# Wild-type Arabidopsis thaliana rosettes under 60 min versus no twilight

Arabidopsis thaliana Col-0 plants were grown under 12 h light/12 h dark cycles from programmable LEDs. Light intensity was either ramped along a sigmoidal curve over 60 min at dawn and dusk, or switched on and off abruptly. Rosettes were harvested at ZT23, one hour before dawn, on day 25.

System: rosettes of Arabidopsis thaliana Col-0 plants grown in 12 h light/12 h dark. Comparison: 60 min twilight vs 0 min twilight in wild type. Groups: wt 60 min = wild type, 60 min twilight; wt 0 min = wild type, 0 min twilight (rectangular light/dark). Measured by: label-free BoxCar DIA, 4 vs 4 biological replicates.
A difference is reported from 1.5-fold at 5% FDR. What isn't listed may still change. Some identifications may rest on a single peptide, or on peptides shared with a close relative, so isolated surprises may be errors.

Of 5449 proteins compared, 9 were higher and 4 lower in “wt 60 min” than in “wt 0 min”.

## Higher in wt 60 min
- JAL22 Jacalin-related lectin 22 [O80950]  2.2-fold
- NAI2 TSA1-like protein [Q9LSB4]  2-fold
- BGLU23 Beta-glucosidase 23 [Q9SR37]  1.9-fold
- PAI1/PAI2 N-(5'-phosphoribosyl)anthranilate isomerase 1, chloroplastic [Q42440]  1.8-fold
- PBP1 PYK10-binding protein 1 [O04314]  1.8-fold
- AT3G20370 TRAF-like family protein  1.8-fold
- HSP70-4 Heat shock 70 kDa protein 4 [Q9LHA8]  1.6-fold
- FQR1 NAD(P)H dehydrogenase (quinone) FQR1 [Q9LSQ5]  1.5-fold

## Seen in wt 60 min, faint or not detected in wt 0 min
- CML10 Calmodulin-like protein 10 [P30187]  4/4 replicates

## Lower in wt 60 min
- AT5G57700 BNR/Asp-box repeat family protein  3.2-fold
- AT2G26500 cytochrome b6f complex subunit (petM)  2.5-fold

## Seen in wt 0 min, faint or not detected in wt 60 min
- At2g04940 scramblase-like protein  4/4 replicates
- AT5G57170 Tautomerase/MIF superfamily protein  4/4 replicates

Components of the ER body system are higher with twilight: the ER-body protein NAI2, the beta-glucosidase PYK10 (BGLU23), its binding partner PBP1 and the jacalin-related lectin JAL22.